Title: EXP1 – Expansin, Glycine max [A0A0A8WHK7]

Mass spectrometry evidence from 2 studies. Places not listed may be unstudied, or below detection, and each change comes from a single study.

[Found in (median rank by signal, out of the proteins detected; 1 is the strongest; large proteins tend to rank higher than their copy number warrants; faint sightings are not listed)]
  radicle; no. 1000 of 3100 (1 study)
  root; no. 3800 of 5500 (1 study)

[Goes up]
  flooding (2 days) vs non-flooded, in wild type [roots including hypocotyl of 4-day-old soybean seedlings, cultivar Enrei]: 2× (n=3)